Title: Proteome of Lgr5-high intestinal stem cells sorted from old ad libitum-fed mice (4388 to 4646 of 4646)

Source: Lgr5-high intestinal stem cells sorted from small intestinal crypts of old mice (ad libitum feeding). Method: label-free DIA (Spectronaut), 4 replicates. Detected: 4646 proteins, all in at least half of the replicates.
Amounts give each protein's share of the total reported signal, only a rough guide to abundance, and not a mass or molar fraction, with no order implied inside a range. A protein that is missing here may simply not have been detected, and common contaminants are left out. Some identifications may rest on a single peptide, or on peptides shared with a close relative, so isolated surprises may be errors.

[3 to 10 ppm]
* Abcg5 (ATP-binding cassette sub-family G member 5) [Q99PE8]
* Abl1 (Tyrosine-protein kinase ABL1) [P00520]
* Ace (Angiotensin-converting enzyme) [P09470]
* Akap10 (A-kinase anchor protein 10, mitochondrial) [O88845]
* Aldh4a1 (Delta-1-pyrroline-5-carboxylate dehydrogenase, mitochondrial) [Q8CHT0]
* Ankle2 (Ankyrin repeat and LEM domain-containing protein 2) [Q6P1H6]
* Anln (Anillin) [Q8K298]
* Anxa1 (Annexin A1) [P10107]
* Appl1 (DCC-interacting protein 13-alpha) [Q8K3H0]
* Appl2 (DCC-interacting protein 13-beta) [Q8K3G9]
* Arfip2 (Arfaptin-2) [Q8K221]
* Arhgap12 (Rho GTPase-activating protein 12) [Q8C0D4]
* Atp6ap1 (V-type proton ATPase subunit S1) [Q9R1Q9]
* Bco2 (Carotenoid-cleaving dioxygenase, mitochondrial) [Q99NF1]
* Bloc1s5 (Biogenesis of lysosome-related organelles complex 1 subunit 5) [Q8R015]
* C2cd2l (Phospholipid transfer protein C2CD2L) [Q80X80]
* Cbfb (Core-binding factor subunit beta) [Q08024]
* Ccdc88c (Protein Daple) [Q6VGS5]
* Ccdc91 (Coiled-coil domain-containing protein 91) [Q9D8L5]
* Ccl9 (C-C motif chemokine 9) [P51670]
* Ccnt1 (Cyclin-T1) [Q9QWV9]
* Cd82 (CD82 antigen) [P40237]
* Cdc42bpg (Serine/threonine-protein kinase MRCK gamma) [Q80UW5]
* Cdk2ap1 (Cyclin-dependent kinase 2-associated protein 1) [O35207]
* Chka (Choline kinase alpha) [O54804]
* Ciao1 (Probable cytosolic iron-sulfur protein assembly protein CIAO1) [Q99KN2]
* Ciao3 (Cytosolic iron-sulfur assembly component 3) [Q7TMW6]
* Commd1 (COMM domain-containing protein 1) [Q8K4M5]
* Commd8 (COMM domain-containing protein 8) [Q9CZG3]
* Cox11 (Cytochrome c oxidase assembly protein COX11, mitochondrial) [Q6P8I6]
* Crebbp (Histone lysine acetyltransferase CREBBP) [P45481]
* Custos (Protein CUSTOS) [Q3UY34]
* Cyp3a11 (Cytochrome P450 3A11) [Q64459]
* Dennd2d (DENN domain-containing protein 2D) [Q91VV4]
* Dhrs13 (Dehydrogenase/reductase SDR family member 13) [Q5SS80]
* Diaph2 (Protein diaphanous homolog 2) [O70566]
* Dicer1 (Endoribonuclease Dicer) [Q8R418]
* Dock5 (Dedicator of cytokinesis protein 5) [B2RY04]
* Dop1b (Protein DOP1B) [Q3UHQ6]
* Dqx1 (ATP-dependent RNA helicase homolog DQX1) [Q924H9]
* Eif4g3 (Eukaryotic translation initiation factor 4 gamma 3) [Q80XI3]
* Eml3 (Echinoderm microtubule-associated protein-like 3) [Q8VC03]
* Erc1 (ELKS/Rab6-interacting/CAST family member 1) [Q99MI1]
* Ercc6l (DNA excision repair protein ERCC-6-like) [Q8BHK9]
* Ern2 (Serine/threonine-protein kinase/endoribonuclease IRE2) [Q9Z2E3]
* Exoc3 (Exocyst complex component 3) [Q6KAR6]
* Fanci (Fanconi anemia group I protein homolog) [Q8K368]
* Flad1 (FAD synthase) [Q8R123]
* Foxp1 (Forkhead box protein P1) [P58462]
* Foxp4 (Forkhead box protein P4) [Q9DBY0]
* Fxyd3 (FXYD domain-containing ion transport regulator 3) [Q61835]
* Fyco1 (FYVE and coiled-coil domain-containing protein 1) [Q8VDC1]
* Gins1 (DNA replication complex GINS protein PSF1) [Q9CZ15]
* Gramd4 (GRAM domain-containing protein 4) [Q8CB44]
* Gstm6 (Glutathione S-transferase Mu 6) [O35660]
* Gtf2h3 (General transcription factor IIH subunit 3) [Q8VD76]
* Gtf2h4 (General transcription factor IIH subunit 4) [O70422]
* Guca2b (Guanylate cyclase activator 2B) [O09051]
* Heatr5a (HEAT repeat-containing protein 5A) [Q5PRF0]
* Heatr6 (HEAT repeat-containing protein 6) [Q6P1G0]
* Heph (Hephaestin) [Q9Z0Z4]
* Hsd17b2 (Estradiol 17-beta-dehydrogenase 2) [P51658]
* Hsd3b3 (3 beta-hydroxysteroid dehydrogenase/Delta 5-->4-isomerase type 3) [P26150]
* Ift20 (Intraflagellar transport protein 20 homolog) [Q61025]
* Ighv1-62-3/Ighv1-72 (Ig heavy chain V region 23) [P01748]
* Isg15 (Ubiquitin-like protein ISG15) [Q64339]
* Itfg1 (T-cell immunomodulatory protein) [Q99KW9]
* Kbtbd11 (Kelch repeat and BTB domain-containing protein 11) [Q8BNW9]
* Kif15 (Kinesin-like protein KIF15) [Q6P9L6]
* Kif20a (Kinesin-like protein KIF20A) [P97329]
* Kif23 (Kinesin-like protein KIF23) [E9Q5G3]
* Kmt2d (Histone-lysine N-methyltransferase 2D) [Q6PDK2]
* Llph (Protein LLP homolog) [Q9D945]
* Lpin3 (Phosphatidate phosphatase LPIN3) [Q99PI4]
* Lsm1 (U6 snRNA-associated Sm-like protein LSm1) [Q8VC85]
* Lzts3 (Leucine zipper putative tumor suppressor 3) [A2AHG0]
* Magi1 (Membrane-associated guanylate kinase, WW and PDZ domain-containing protein 1) [Q6RHR9]
* Man2b2 (Epididymis-specific alpha-mannosidase) [O54782]
* Mark3 (MAP/microtubule affinity-regulating kinase 3) [Q03141]
* Med15 (Mediator of RNA polymerase II transcription subunit 15) [Q924H2]
* Med21 (Mediator of RNA polymerase II transcription subunit 21) [Q9CQ39]
* Mef2a/Mef2d/Mef2c (Myocyte-specific enhancer factor 2A) [Q60929]
* Mindy1 (Ubiquitin carboxyl-terminal hydrolase MINDY-1) [Q76LS9]
* Mnat1 (CDK-activating kinase assembly factor MAT1) [P51949]
* Mpp7 (MAGUK p55 subfamily member 7) [Q8BVD5]
* Mtus1 (Microtubule-associated tumor suppressor 1 homolog) [Q5HZI1]
* Naa16 (N-alpha-acetyltransferase 16, NatA auxiliary subunit) [Q9DBB4]
* Nadk (NAD kinase) [P58058]
* Nde1/Ndel1 (Nuclear distribution protein nudE homolog 1) [Q9CZA6]
* Nedd1 (Protein NEDD1) [P33215]
* Nelfcd (Negative elongation factor D) [Q922L6]
* Nemf (Ribosome quality control complex subunit NEMF) [Q8CCP0]
* Nfkb2 (Nuclear factor NF-kappa-B p100 subunit) [Q9WTK5]
* Nmnat1 (Nicotinamide/nicotinic acid mononucleotide adenylyltransferase 1) [Q9EPA7]
* Noc3l (Nucleolar complex protein 3 homolog) [Q8VI84]
* Nsrp1 (Nuclear speckle splicing regulatory protein 1) [Q5NCR9]
* Nudt13 (NAD(P)H pyrophosphatase NUDT13, mitochondrial) [Q8JZU0]
* Oas1a (2'-5'-oligoadenylate synthase 1A) [P11928]
* Optn (Optineurin) [Q8K3K8]
* P18528 (Ig heavy chain V region 6.96)
* Patj (InaD-like protein) [Q63ZW7]
* Pbxip1 (Pre-B-cell leukemia transcription factor-interacting protein 1) [Q3TVI8]
* Pex39 (Peroxisomal biogenesis factor 39) [Q9D727]
* Pfkfb2 (6-phosphofructo-2-kinase/fructose-2,6-bisphosphatase 2) [P70265]
* Pglyrp1 (Peptidoglycan recognition protein 1) [O88593]
* Phf8 (Histone lysine demethylase PHF8) [Q80TJ7]
* Pick1 (PRKCA-binding protein) [Q62083]
* Pign (GPI ethanolamine phosphate transferase 1) [Q9R1S3]
* Pir (Pirin) [Q9D711]
* Plcd1 (1-phosphatidylinositol 4,5-bisphosphate phosphodiesterase delta-1) [Q8R3B1]
* Plek2 (Pleckstrin-2) [Q9WV52]
* Ppox (Protoporphyrinogen oxidase) [P51175]
* Prpf18 (Pre-mRNA-splicing factor 18) [Q8BM39]
* Prune1 (Exopolyphosphatase PRUNE1) [Q8BIW1]
* Psmg4 (Proteasome assembly chaperone 4) [P0C7N9]
* Pxk (PX domain-containing protein kinase-like protein) [Q8BX57]
* Pycr1 (Pyrroline-5-carboxylate reductase 1, mitochondrial) [Q922W5]
* Q8BGC1 (UPF0489 protein C5orf22 homolog)
* Q9CYI0 (Protein Njmu-R1)
* Q9D7E4 (UPF0449 protein C19orf25 homolog)
* Rabepk (Rab9 effector protein with kelch motifs) [Q8VCH5]
* Rad9a (Cell cycle checkpoint control protein RAD9A) [Q9Z0F6]
* Rgs3 (Regulator of G-protein signaling 3) [Q9DC04]
* Ring1 (E3 ubiquitin-protein ligase RING1) [O35730]
* Rint1 (RAD50-interacting protein 1) [Q8BZ36]
* Rpf1 (Ribosome production factor 1) [Q7TND5]
* Rybp (RING1 and YY1-binding protein) [Q8CCI5]
* Sbf1 (Myotubularin-related protein 5) [Q6ZPE2]
* Scgn (Secretagogin) [Q91WD9]
* Scoc (Short coiled-coil protein) [Q78YZ6]
* Scrn3 (Secernin-3) [Q3TMH2]
* Sdcbp2 (Syntenin-2) [Q99JZ0]
* Sh2d7 (SH2 domain-containing protein 7) [Q8BI17]
* Sh3rf1 (E3 ubiquitin-protein ligase SH3RF1) [Q69ZI1]
* Sharpin (Sharpin) [Q91WA6]
* Slc12a6 (Solute carrier family 12 member 6) [Q924N4]
* Slc26a6 (Solute carrier family 26 member 6) [Q8CIW6]
* Slc30a5 (Proton-coupled zinc antiporter SLC30A5) [Q8R4H9]
* Slc3a1 (Amino acid transporter heavy chain SLC3A1) [Q91WV7]
* Slc43a2 (Large neutral amino acids transporter small subunit 4) [Q8CGA3]
* Slc4a7 (Sodium bicarbonate cotransporter 3) [Q8BTY2]
* Slc6a6 (Sodium- and chloride-dependent taurine transporter) [O35316]
* Slc9a3 (Sodium/hydrogen exchanger 3) [G3X939]
* Smc6 (Structural maintenance of chromosomes protein 6) [Q924W5]
* Smg1 (Serine/threonine-protein kinase SMG1) [Q8BKX6]
* Smg6 (Telomerase-binding protein EST1A) [P61406]
* Sorbs1 (Sorbin and SH3 domain-containing protein 1) [Q62417]
* Sp3 (Transcription factor Sp3) [O70494]
* Spen (Msx2-interacting protein) [Q62504]
* Srfbp1 (Serum response factor-binding protein 1) [Q9CZ91]
* Ssh3 (Protein phosphatase Slingshot homolog 3) [Q8K330]
* Stim2 (Stromal interaction molecule 2) [P83093]
* Stk38l (Serine/threonine-protein kinase 38-like) [Q7TSE6]
* Sumf2 (Inactive C-alpha-formylglycine-generating enzyme 2) [Q8BPG6]
* Sun2 (SUN domain-containing protein 2) [Q8BJS4]
* Taf7 (Transcription initiation factor TFIID subunit 7) [Q9R1C0]
* Tbx3 (T-box transcription factor TBX3) [P70324]
* Tep1 (Telomerase protein component 1) [P97499]
* Thap4 (Peroxynitrite isomerase THAP4) [Q6P3Z3]
* Them4 (Acyl-coenzyme A thioesterase THEM4) [Q3UUI3]
* Tmem30a (Cell cycle control protein 50A) [Q8VEK0]
* Tmem41b (Transmembrane protein 41B) [Q8K1A5]
* Tmf1 (TATA element modulatory factor) [B9EKI3]
* Tppp (Tubulin polymerization-promoting protein) [Q7TQD2]
* Tpx2 (Targeting protein for Xklp2) [A2APB8]
* Trappc13 (Trafficking protein particle complex subunit 13) [Q3TIR1]
* Ttc1 (Tetratricopeptide repeat protein 1) [Q91Z38]
* Ttc27 (Tetratricopeptide repeat protein 27) [Q8CD92]
* Ttc33 (Tetratricopeptide repeat protein 33) [Q9D6K7]
* Txndc15 (Thioredoxin domain-containing protein 15) [Q6P6J9]
* Ube4b (Ubiquitin conjugation factor E4 B) [Q9ES00]
* Uckl1 (Uridine-cytidine kinase-like 1) [Q91YL3]
* Unk (RING finger protein unkempt homolog) [Q8BL48]
* Urb1 (Nucleolar pre-ribosomal-associated protein 1) [Q571H0]
* Usp33 (Ubiquitin carboxyl-terminal hydrolase 33) [Q8R5K2]
* Vipas39 (Spermatogenesis-defective protein 39 homolog) [Q8BGQ1]
* Vps13a (Intermembrane lipid transfer protein VPS13A) [Q5H8C4]
* Vps16 (Vacuolar protein sorting-associated protein 16 homolog) [Q920Q4]
* Vps41 (Vacuolar protein sorting-associated protein 41 homolog) [Q5KU39]
* Vps50 (Syndetin) [Q8CI71]
* Yipf2 (Protein YIPF2) [Q99LP8]
* Zbp1 (Z-DNA-binding protein 1) [Q9QY24]
* Zc3h13 (Zinc finger CCCH domain-containing protein 13) [E9Q784]
* Zdhhc5 (Palmitoyltransferase ZDHHC5) [Q8VDZ4]
* Znf787 (Zinc finger protein 787) [Q8BIF9]
* Znfx1 (NFX1-type zinc finger-containing protein 1) [Q8R151]

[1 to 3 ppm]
* Abcb11 (Bile salt export pump) [Q9QY30]
* Abhd2 (Monoacylglycerol lipase ABHD2) [Q9QXM0]
* Acox2 (Peroxisomal acyl-coenzyme A oxidase 2) [Q9QXD1]
* Adgre5 (Adhesion G protein-coupled receptor E5) [Q9Z0M6]
* Arhgef2 (Rho guanine nucleotide exchange factor 2) [Q60875]
* Brd7 (Bromodomain-containing protein 7) [O88665]
* Bud13 (BUD13 homolog) [Q8R149]
* Ca2 (Carbonic anhydrase 2) [P00920]
* Cbx2 (Chromobox protein homolog 2) [P30658]
* Ccnk (Cyclin-K) [O88874]
* Cdk13 (Cyclin-dependent kinase 13) [Q69ZA1]
* Cfb (Complement factor B) [P04186]
* Chuk (Inhibitor of nuclear factor kappa-B kinase subunit alpha) [Q60680]
* Cutc (Copper homeostasis protein cutC homolog) [Q9D8X1]
* Cwf19l2 (CWF19-like protein 2) [Q8BG79]
* Cyp2j6 (Cytochrome P450 2J6) [O54750]
* Cyp3a25 (Cytochrome P450 3A25) [O09158]
* Dab1 (Disabled homolog 1) [P97318]
* Dmac2 (Distal membrane-arm assembly complex protein 2) [Q9D7K5]
* Dph1 (2-(3-amino-3-carboxypropyl)histidine synthase subunit 1) [Q5NCQ5]
* Ep400 (E1A-binding protein p400) [Q8CHI8]
* Fam111a (Serine protease FAM111A) [Q9D2L9]
* Fbxo28 (F-box only protein 28) [Q8BIG4]
* Galnt10 (Polypeptide N-acetylgalactosaminyltransferase 10) [Q6P9S7]
* Gimd1 (GTPase IMAP family member GIMD1) [E9PW74]
* Hacl1 (2-hydroxyacyl-CoA lyase 1) [Q9QXE0]
* Iba57 (Iron-sulfur cluster assembly factor IBA57, mitochondrial) [Q8CAK1]
* Lipe (Hormone-sensitive lipase) [P54310]
* Mapkapk2 (MAP kinase-activated protein kinase 2) [P49138]
* Mcl1 (Induced myeloid leukemia cell differentiation protein Mcl-1 homolog) [P97287]
* Mcm3ap (Germinal-center associated nuclear protein) [Q9WUU9]
* Mep1a (Meprin A subunit alpha) [P28825]
* Micall2 (MICAL-like protein 2) [Q3TN34]
* Nol8 (Nucleolar protein 8) [Q3UHX0]
* Nptn (Neuroplastin) [P97300]
* Phldb1 (Pleckstrin homology-like domain family B member 1) [Q6PDH0]
* Pik3c3 (Phosphatidylinositol 3-kinase catalytic subunit type 3) [Q6PF93]
* Ptpn23 (Tyrosine-protein phosphatase non-receptor type 23) [Q6PB44]
* Q9CYS6 (Uncharacterized protein C2orf72 homolog)
* Rbm42 (RNA-binding protein 42) [Q91V81]
* Rbms2 (RNA-binding motif, single-stranded-interacting protein 2) [Q8VC70]
* rp9 (Retinitis pigmentosa 9 protein homolog) [P97762]
* Samd9l (Sterile alpha motif domain-containing protein 9-like) [Q69Z37]
* Slc34a2 (Sodium-dependent phosphate transport protein 2B) [Q9DBP0]
* Spag9 (C-Jun-amino-terminal kinase-interacting protein 4) [Q58A65]
* Spast (Spastin) [Q9QYY8]
* Tab2 (TGF-beta-activated kinase 1 and MAP3K7-binding protein 2) [Q99K90]
* Tarbp2 (RISC-loading complex subunit TARBP2) [P97473]
* Tbcel (Tubulin-specific chaperone cofactor E-like protein) [Q8C5W3]
* Tmem260 (Protein O-mannosyl-transferase TMEM260) [Q8BMD6]
* Txnrd3 (Thioredoxin reductase 3) [Q99MD6]
* Usp16 (Ubiquitin carboxyl-terminal hydrolase 16) [Q99LG0]
* Yaf2 (YY1-associated factor 2) [Q99LW6]
* Yif1a (Protein YIF1A) [Q91XB7]
* Zkscan3 (Zinc finger protein with KRAB and SCAN domains 3) [Q91VW9]

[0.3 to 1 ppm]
* Bcl2l15 (Bcl-2-like protein 15) [Q08ED0]
* Bub1b (Mitotic checkpoint serine/threonine-protein kinase BUB1 beta) [Q9Z1S0]
* Cand2 (Cullin-associated NEDD8-dissociated protein 2) [Q6ZQ73]
* Fam241a (Uncharacterized protein FAM241A) [Q9CZL2]
* Grk6/Grk5 (G protein-coupled receptor kinase 6) [O70293]
* Ifrd1 (Interferon-related developmental regulator 1) [P19182]
* Iglc2/Iglc3 (Ig lambda-2 chain C region) [P01844]
* Map3k21 (Mitogen-activated protein kinase kinase kinase 21) [Q8VDG6]
* Ms4a10 (Membrane-spanning 4-domains subfamily A member 10) [Q99N03]
* Pals1 (Protein PALS1) [Q9JLB2]
* Ptpn12 (Tyrosine-protein phosphatase non-receptor type 12) [P35831]
* Q8K039 (Uncharacterized protein KIAA1143 homolog)
* S100a4 (Protein S100-A4) [P07091]
* Tax1bp1 (Tax1-binding protein 1 homolog) [Q3UKC1]
* Ubl7 (Ubiquitin-like protein 7) [Q91W67]
* Ugt2b17 (UDP-glucuronosyltransferase 2B17) [P17717]
* Zbtb1 (Zinc finger and BTB domain-containing protein 1) [Q91VL9]

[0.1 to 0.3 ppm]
* Ldb3 (LIM domain-binding protein 3) [Q9JKS4]